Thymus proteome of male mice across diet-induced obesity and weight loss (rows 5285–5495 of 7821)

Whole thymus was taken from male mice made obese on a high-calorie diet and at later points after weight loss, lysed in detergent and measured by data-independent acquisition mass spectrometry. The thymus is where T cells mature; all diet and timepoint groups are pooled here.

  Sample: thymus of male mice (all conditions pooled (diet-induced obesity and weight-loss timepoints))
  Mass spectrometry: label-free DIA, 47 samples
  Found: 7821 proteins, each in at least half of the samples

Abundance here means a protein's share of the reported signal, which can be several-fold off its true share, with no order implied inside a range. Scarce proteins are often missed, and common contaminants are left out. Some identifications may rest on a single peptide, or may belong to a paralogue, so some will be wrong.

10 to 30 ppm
gene,accession
Aasdhppt,Q9CQF6
Alox12e,P55249
Banp,Q8VBU8
Bnip3l,Q9Z2F7
Borcs6,Q9D6W8
C2cd2l,Q80X80
Castor1,Q9CWQ8
Ccdc117,Q6PB51
Cdh13,Q9WTR5
Chtf18,Q8BIW9
Cpn2,Q9DBB9
Csnk1g1,Q8BTH8
Dffa,O54786
Elp6,Q8BK75
Epc1,Q8C9X6
Fes,P16879
Gab3,Q8BSM5
Gpt,Q8QZR5
Haus4,Q8BFT2
Heatr6,Q6P1G0
Hip1,Q8VD75
Hmgn3,Q9DCB1
Hmmr,Q00547
Irf2bp1,Q8R3Y8
Man1b1,A2AJ15
Map2k7,Q8CE90
Med16,Q6PGF3
Micu1,Q8VCX5
Mlst8,Q9DCJ1
Mprip,P97434
Ncam1,P13595
Nde1,Q9CZA6
Nradd,Q8CJ26
Oasl1,Q8VI94
P01915,P01915
Pigr,O70570
Plxdc2,Q9DC11
Pom121,Q8K3Z9
Ptp4a2,O70274
Rab43,Q8CG50
Rabgef1,Q9JM13
Selenoo,Q9DBC0
Slc37a2,Q9WU81
Spc25,Q3UA16
Tmem126b,Q9D1R1
Tmem223,Q9CQE2
Trim24,Q64127
Tsen2,Q6P7W5
Uprt,B1AVZ0
Usp11,Q99K46
Wdfy1,E9Q4P1
Xxylt1,Q3U4G3
Yif1a,Q91XB7

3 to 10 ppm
symbol,accession
Abcb8,Q9CXJ4
Abhd13,Q80UX8
Abitram,Q80ZQ9
Adam17,Q9Z0F8
Adprhl1,Q8BGK2
Aftph,Q80WT5
Akap8l,Q9R0L7
Ankmy2,Q3TPE9
Anxa8,O35640
Ap3m2,Q8R2R9
Aplf,Q9D842
Arl6,O88848
Asap1,Q9QWY8
Atpaf2,Q91YY4
Bach1,P97302
Bag4,Q8CI61
Bltp2,Q5SYL3
C4bpa,P08607
C5,P06684
Casc3,Q8K3W3
Cbll1,Q9JIY2
Ccdc137,Q8R0K4
Ccny,Q8BGU5
Cdc42bpb,Q7TT50
Cfb,P04186
Cgas,Q8C6L5
Chchd7,Q8K2Q5
Commd1,Q8K4M5
Commd6,Q3V4B5
Csf1r,P09581
Cyp2a5,P20852
Dennd5a,Q6PAL8
Dhps,Q3TXU5
Dhrs11,Q3U0B3
Dhx57,Q6P5D3
Dipk2a,Q3USZ8
Dlgap5,Q8K4R9
Ear2,P97425
Emilin2,Q8K482
Epb41l5,Q8BGS1
Errfi1,Q99JZ7
Fam133b,Q9CVI2
Fam32a,Q9CR80
Fam83h,Q148V8
Fas,P25446
Fbxo4,Q8CHQ0
Fhit,O89106
Fmc1,Q9CR13
Foxk2,Q3UCQ1
Gatm,Q9D964
Ggact,Q923B0
Gigyf1,Q99MR1
Glyctk,Q8QZY2
Gpr107,Q8BUV8
Hdac4,Q6NZM9
Helz,Q6DFV5
Hps3,Q91VB4
Hspa12a,Q8K0U4
Hspa12b,Q9CZJ2
Hus1,Q8BQY8
Hydin,Q80W93
Irak4,Q8R4K2
Itga5,P11688
Itga8,A2ARA8
Itih3,Q61704
Itk,Q03526
Kntc1,Q8C3Y4
Kremen1,Q99N43
Krit1,Q6S5J6
L3hypdh,Q9CXA2
L3mbtl3,Q8BLB7
Lias,Q99M04
Lrrn4,P59383
Lyst,P97412
Mars2,Q499X9
Meak7,Q8K0P3
Mettl14,Q3UIK4
Mindy2,Q6PDI6
Mmgt1,Q8K273
Mrpl51,Q9CPY1
Ms4a1,P19437
Msl1,Q6PDM1
Mtfp1,Q9CRB8
Mtr,A6H5Y3
Mtss1,Q8R1S4
Naa16,Q9DBB4
Nanp,Q9CPT3
Ndufaf4,Q9D1H6
Nedd1,P33215
Nefm,P08553
Nes,Q6P5H2
Nfic,P70255
Nol10,Q5RJG1
Nsmce1,Q9D720
Oasl2,Q9Z2F2
P01662,P01662
Pank3,Q8R2W9
Parp4,E9PYK3
Phrf1,A6H619
Pik3ca,P42337
Pip5k1c,O70161
Pir,Q9D711
Plcl2,Q8K394
Pnpla6,Q3TRM4
Pold4,Q9CWP8
Ppan,Q91YU8
Ppp1r12b,Q8BG95
Psmg4,P0C7N9
Qrsl1,Q9CZN8
Qsox1,Q8BND5
Qtrt2,B8ZXI1
Rab11fip5,Q8R361
Rab4a,P56371
Rai14,Q9EP71
Ralbp1,Q62172
Rbmx2,Q8R0F5
Rc3h2,P0C090
Riok2,Q9CQS5
Rnf25,Q9QZR0
Rsrc1,Q9DBU6
Slc12a9,Q99MR3
Slc16a7,O70451
Slc25a19,Q9DAM5
Slc27a2,O35488
Slc33a1,Q99J27
Slc4a4,O88343
Smad3,Q8BUN5
Snx30,Q8CE50
Sorbs3,Q9R1Z8
Spint1,Q9R097
Ss18,Q62280
Sun1,Q9D666
Supt7l,Q9CZV5
Taf1,Q80UV9
Tcf20,Q9EPQ8
Tdrkh,Q80VL1
Timm17a,Q9Z0V8
Tma16,Q9CR02
Tmlhe,Q91ZE0
Top3b,Q9Z321
Trafd1,Q3UDK1
Trappc9,Q3U0M1
Treml1,Q8K558
Trim30a,P15533
Ttf2,Q5NC05
Tyw5,A2RSX7
Ubr2,Q6WKZ8
Unc93b1,Q8VCW4
Usp8,Q80U87
Utp23,Q9CX11
Vars2,Q3U2A8
Wdr45,Q91VM3
Wrnip1,Q91XU0
Xpo6,Q924Z6
Yipf5,Q9EQQ2
Zfpl1,Q9DB43
Zfyve19,Q9DAZ9
Znf143,O70230